Title: STUB1, STIP1 homology and U-box containing protein 1, E3 ubiquitin protein ligase in Equus caballus

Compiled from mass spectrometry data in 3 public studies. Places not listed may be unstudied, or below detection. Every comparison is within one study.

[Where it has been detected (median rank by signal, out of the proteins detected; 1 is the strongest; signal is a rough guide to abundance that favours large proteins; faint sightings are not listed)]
  left ventricle  #1800 of 3600 (2 studies, 1400 to 2200)
  myofibroblasts  #1800 of 3200 (1 study)
  right atrium  #2000 of 3900 (2 studies, 1800 to 2300)
  left atrium  #2100 of 3800 (2 studies, 1800 to 2300)
  right ventricle  #2500 of 4600 (1 study)